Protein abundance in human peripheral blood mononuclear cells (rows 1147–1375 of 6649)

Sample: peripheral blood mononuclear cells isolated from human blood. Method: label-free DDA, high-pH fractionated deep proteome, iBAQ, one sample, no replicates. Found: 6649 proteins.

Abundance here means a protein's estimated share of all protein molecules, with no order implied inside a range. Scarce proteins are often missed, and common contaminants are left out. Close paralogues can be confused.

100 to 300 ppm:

| Gene | Description |
| --- | --- |
| ACOT13 | Acyl-coenzyme A thioesterase 13 |
| AP3S1 | AP-3 complex subunit sigma-1 |
| ATG3 | Ubiquitin-like-conjugating enzyme ATG3 |
| CD48 | CD48 antigen |
| CLTA | Clathrin light chain A |
| DOK3 | Docking protein 3 |
| EIF3H | Eukaryotic translation initiation factor 3 subunit H |
| FHOD1 | FH1/FH2 domain-containing protein 1 |
| FLII | Protein flightless-1 homolog |
| HVCN1 | Voltage-gated hydrogen channel 1 |
| ISOC1 | Isochorismatase domain-containing protein 1 |
| MAP2K2 | Dual specificity mitogen-activated protein kinase kinase 2 |
| PLPBP | Pyridoxal phosphate homeostasis protein |
| PRKCD | Protein kinase C delta type |
| PSMA2 | Proteasome subunit alpha type-2 |
| SEC13 | Protein SEC13 homolog |
| SH3BP1 | SH3 domain-binding protein 1 |
| TMT1A | Thiol S-methyltransferase TMT1A |

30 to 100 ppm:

| Symbol | Description |
| --- | --- |
| AARS1 | Alanine--tRNA ligase, cytoplasmic |
| ABHD10 | Palmitoyl-protein thioesterase ABHD10, mitochondrial |
| ADA | Adenosine deaminase |
| ADAM10 | Disintegrin and metalloproteinase domain-containing protein 10 |
| AGFG1 | Arf-GAP domain and FG repeat-containing protein 1 |
| AGK | Acylglycerol kinase, mitochondrial |
| AIMP1 | Aminoacyl tRNA synthase complex-interacting multifunctional protein 1 |
| ALOX12 | Polyunsaturated fatty acid lipoxygenase ALOX12 |
| AP1M1 | AP-1 complex subunit mu-1 |
| APBB1IP | Amyloid beta A4 precursor protein-binding family B member 1-interacting protein |
| APEH | Acylamino-acid-releasing enzyme |
| API5 | Apoptosis inhibitor 5 |
| APOA4 | Apolipoprotein A-IV |
| APOBR | Apolipoprotein B receptor |
| APOH | Beta-2-glycoprotein 1 |
| ARF6 | ADP-ribosylation factor 6 |
| ARHGAP4 | Rho GTPase-activating protein 4 |
| ATP6V0D1 | V-type proton ATPase subunit d 1 |
| ATP6V1C1 | V-type proton ATPase subunit C 1 |
| BET1 | BET1 homolog |
| BIN1 | Myc box-dependent-interacting protein 1 |
| BLMH | Bleomycin hydrolase |
| BPI | Bactericidal permeability-increasing protein |
| BTK | Tyrosine-protein kinase BTK |
| BUB3 | Mitotic checkpoint protein BUB3 |
| CCAR2 | Cell cycle and apoptosis regulator protein 2 |
| CD226 | CD226 antigen |
| CD2AP | CD2-associated protein |
| CDK5 | Cyclin-dependent kinase 5 |
| CGGBP1 | CGG triplet repeat-binding protein 1 |
| CHORDC1 | Cysteine and histidine-rich domain-containing protein 1 |
| CKAP4 | Cytoskeleton-associated protein 4 |
| CLC | Galectin-10 |
| CNBP | CCHC-type zinc finger nucleic acid binding protein |
| COPG1 | Coatomer subunit gamma-1 |
| COPS2 | COP9 signalosome complex subunit 2 |
| COX6B1 | Cytochrome c oxidase subunit 6B1 |
| CSE1L | Exportin-2 |
| CTBP1 | C-terminal-binding protein 1 |
| DDAH2 | Putative hydrolase DDAH2 |
| DDX5 | Probable ATP-dependent RNA helicase DDX5 |
| DEF6 | Differentially expressed in FDCP 6 homolog |
| DENR | Density-regulated protein |
| DHX15 | ATP-dependent RNA helicase DHX15 |
| DOK2 | Docking protein 2 |
| DR1 | Protein Dr1 |
| DUT | Deoxyuridine 5'-triphosphate nucleotidohydrolase, mitochondrial |
| DYNC1I2 | Cytoplasmic dynein 1 intermediate chain 2 |
| EIF3A | Eukaryotic translation initiation factor 3 subunit A |
| EIF3B | Eukaryotic translation initiation factor 3 subunit B |
| EIF4A3 | Eukaryotic initiation factor 4A-III |
| EIF4EBP2 | Eukaryotic translation initiation factor 4E-binding protein 2 |
| ELMO1 | Engulfment and cell motility protein 1 |
| EML4 | Echinoderm microtubule-associated protein-like 4 |
| EPB41 | Protein 4.1 |
| ERGIC1 | Endoplasmic reticulum-Golgi intermediate compartment protein 1 |
| ERO1A | ERO1-like protein alpha |
| EWSR1 | RNA-binding protein EWS |
| FAH | Fumarylacetoacetase |
| FCGR3A | Low affinity immunoglobulin gamma Fc region receptor III-A |
| FDPS | Farnesyl pyrophosphate synthase |
| FIS1 | Mitochondrial fission 1 protein |
| FKBP5 | Peptidyl-prolyl cis-trans isomerase FKBP5 |
| FLOT2 | Flotillin |
| FN1 | Fibronectin |
| FNBP1 | Formin-binding protein 1 |
| FUS | RNA-binding protein FUS |
| GATD1 | Glutamine amidotransferase-like class 1 domain-containing protein 1 |
| GGH | Gamma-glutamyl hydrolase |
| GLS | Glutaminase kidney isoform, mitochondrial |
| GMPPB | Mannose-1-phosphate guanylyltransferase catalytic subunit beta |
| GNAZ | Guanine nucleotide-binding protein G(z) subunit alpha |
| GNS | N-acetylglucosamine-6-sulfatase |
| GPSM3 | G-protein-signaling modulator 3 |
| GPX4 | Phospholipid hydroperoxide glutathione peroxidase GPX4 |
| GSTM2 | Glutathione S-transferase Mu 2 |
| GUK1 | Guanylate kinase |
| HIBCH | 3-hydroxyisobutyryl-CoA hydrolase, mitochondrial |
| HM13 | Signal peptide peptidase |
| HP | Haptoglobin |
| IGHM | Immunoglobulin heavy constant mu |
| IL16 | Pro-interleukin-16 |
| INPP5D | Phosphatidylinositol 3,4,5-trisphosphate 5-phosphatase 1 |
| ITPA | Inosine triphosphate pyrophosphatase |
| IVD | Isovaleryl-CoA dehydrogenase, mitochondrial |
| KIF5B | Kinesin-1 heavy chain |
| LCK | Tyrosine-protein kinase Lck |
| LRPPRC | Leucine-rich PPR motif-containing protein, mitochondrial |
| LRRC47 | Leucine-rich repeat-containing protein 47 |
| LSM2 | U6 snRNA-associated Sm-like protein LSm2 |
| MARCKS | Myristoylated alanine-rich C-kinase substrate |
| MAT2A | S-adenosylmethionine synthase isoform type-2 |
| MAT2B | Methionine adenosyltransferase 2 subunit beta |
| MGST3 | Glutathione S-transferase 3, mitochondrial |
| MPP1 | 55 kDa erythrocyte membrane protein |
| MPST | 3-mercaptopyruvate sulfurtransferase |
| MTAP | S-methyl-5'-thioadenosine phosphorylase |
| NAMPT | Nicotinamide phosphoribosyltransferase |
| NARS1 | Asparagine--tRNA ligase, cytoplasmic |
| NASP | Nuclear autoantigenic sperm protein |
| NCF1/NCF1C/NCF1B | Neutrophil cytosol factor 1 |
| NCF2 | Neutrophil cytosol factor 2 |
| NCK2 | Cytoplasmic protein NCK2 |
| NDUFB10 | NADH dehydrogenase [ubiquinone] 1 beta subcomplex subunit 10 |
| NDUFS3 | NADH dehydrogenase [ubiquinone] iron-sulfur protein 3, mitochondrial |
| NDUFS5 | NADH dehydrogenase [ubiquinone] iron-sulfur protein 5 |
| NDUFV2 | NADH dehydrogenase [ubiquinone] flavoprotein 2, mitochondrial |
| NHLRC2 | NHL repeat-containing protein 2 |
| NHP2 | H/ACA ribonucleoprotein complex subunit 2 |
| NSF | Vesicle-fusing ATPase |
| OPA1 | Dynamin-like GTPase OPA1, mitochondrial |
| ORM1 | Alpha-1-acid glycoprotein 1 |
| OXSR1 | Serine/threonine-protein kinase OSR1 |
| PCNA | Proliferating cell nuclear antigen |
| PDHA1 | Pyruvate dehydrogenase E1 component subunit alpha, somatic form, mitochondrial |
| PDXK | Pyridoxal kinase |
| PEF1 | Peflin |
| PFDN2 | Prefoldin subunit 2 |
| PFDN4 | Prefoldin subunit 4 |
| PGRMC1 | Membrane-associated progesterone receptor component 1 |
| PIP4K2B | Phosphatidylinositol 5-phosphate 4-kinase type-2 beta |
| PLGRKT | Plasminogen receptor (KT) |
| PLS3 | Plastin-3 |
| PMM2 | Phosphomannomutase 2 |
| PPIH | Peptidyl-prolyl cis-trans isomerase H |
| PPP1R12A | Protein phosphatase 1 regulatory subunit 12A |
| PPP1R14A | Protein phosphatase 1 regulatory subunit 14 |
| PPP6R1 | Serine/threonine-protein phosphatase 6 regulatory subunit 1 |
| PRAM1 | PML-RARA-regulated adapter molecule 1 |
| PRCP | Lysosomal Pro-X carboxypeptidase |
| PRKCB | Protein kinase C beta type |
| PRKDC | DNA-dependent protein kinase catalytic subunit |
| PRNP | Major prion protein |
| PRUNE1 | Exopolyphosphatase PRUNE1 |
| PSIP1 | PC4 and SFRS1-interacting protein |
| PSMB4 | Proteasome subunit beta type-4 |
| PSMB7 | Proteasome subunit beta type-7 |
| PSMD1 | 26S proteasome non-ATPase regulatory subunit 1 |
| PSMD13 | 26S proteasome non-ATPase regulatory subunit 13 |
| PSMD3 | 26S proteasome non-ATPase regulatory subunit 3 |
| PSMD4 | 26S proteasome non-ATPase regulatory subunit 4 |
| PSMD5 | 26S proteasome non-ATPase regulatory subunit 5 |
| PSMD6 | 26S proteasome non-ATPase regulatory subunit 6 |
| PTPA | Serine/threonine-protein phosphatase 2A activator |
| PYM1 | Partner of Y14 and mago |
| RAB1A | Ras-related protein Rab-1A |
| RAB27A | Ras-related protein Rab-27A |
| RALA | Ras-related protein Ral-A |
| RAP1GAP2 | Rap1 GTPase-activating protein 2 |
| RARS1 | Arginine--tRNA ligase, cytoplasmic |
| RBM4 | RNA-binding protein 4 |
| RCC2 | Protein RCC2 |
| RNASET2 | Ribonuclease T2 |
| RPA1 | Replication protein A 70 kDa DNA-binding subunit |
| RPE | Ribulose-phosphate 3-epimerase |
| RPL35A | Large ribosomal subunit protein eL33 |
| RTN1 | Reticulon-1 |
| SBDS | Ribosome maturation protein SBDS |
| SEC61A1 | Protein transport protein Sec61 subunit alpha isoform 1 |
| SERPINB8 | Serpin B8 |
| SF3A1 | Splicing factor 3A subunit 1 |
| SF3A2 | Splicing factor 3A subunit 2 |
| SF3A3 | Splicing factor 3A subunit 3 |
| SF3B1 | Splicing factor 3B subunit 1 |
| SF3B6 | Splicing factor 3B subunit 6 |
| SFXN1 | Sideroflexin-1 |
| SFXN3 | Sideroflexin-3 |
| SH3GLB1 | Endophilin-B1 |
| SLC25A1 | Tricarboxylate transport protein, mitochondrial |
| SMAP2 | Stromal membrane-associated protein 2 |
| SMC3 | Structural maintenance of chromosomes protein 3 |
| SMS | Spermine synthase |
| SNAP29 | Synaptosomal-associated protein 29 |
| SNTB1 | Beta-1-syntrophin |
| SNX1 | Sorting nexin-1 |
| SNX12 | Sorting nexin-12 |
| SNX2 | Sorting nexin-2 |
| SRPRB | Signal recognition particle receptor subunit beta |
| SRSF5 | Serine/arginine-rich splicing factor 5 |
| STAT3 | Signal transducer and activator of transcription 3 |
| STAT5A | Signal transducer and activator of transcription 5A |
| STING1 | Stimulator of interferon genes protein |
| SUCLA2 | Succinate--CoA ligase [ADP-forming] subunit beta, mitochondrial |
| SUGT1 | Protein SGT1 homolog |
| TAPBP | Tapasin |
| TFG | Protein TFG |
| THUMPD1 | THUMP domain-containing protein 1 |
| TIMM44 | Mitochondrial import inner membrane translocase subunit TIM44 |
| TJP2 | Tight junction protein 2 |
| TM9SF2 | Transmembrane 9 superfamily member 2 |
| TMCO1 | Calcium load-activated calcium channel |
| TMED4 | Transmembrane emp24 domain-containing protein 4 |
| TMX4 | Thioredoxin-related transmembrane protein 4 |
| TNPO1 | Transportin-1 |
| TOLLIP | Toll-interacting protein |
| TOP1 | DNA topoisomerase 1 |
| TOR1AIP1 | Torsin-1A-interacting protein 1 |
| TRAPPC3 | Trafficking protein particle complex subunit 3 |
| TSPAN14 | Tetraspanin-14 |
| TXNDC5 | Thioredoxin domain-containing protein 5 |
| UBA2 | SUMO-activating enzyme subunit 2 |
| UBE2H | Ubiquitin-conjugating enzyme E2 H |
| UBE2V1 | Ubiquitin-conjugating enzyme E2 variant 1 |
| UBL4A | Ubiquitin-like protein 4A |
| UBQLN1 | Ubiquilin-1 |
| UGGT1 | UDP-glucose:glycoprotein glucosyltransferase 1 |
| UROD | Uroporphyrinogen decarboxylase |
| VAMP5 | Vesicle-associated membrane protein 5 |
| VPS25 | Vacuolar protein-sorting-associated protein 25 |
| VSIR | V-type immunoglobulin domain-containing suppressor of T-cell activation |
| WAS | Actin nucleation-promoting factor WAS |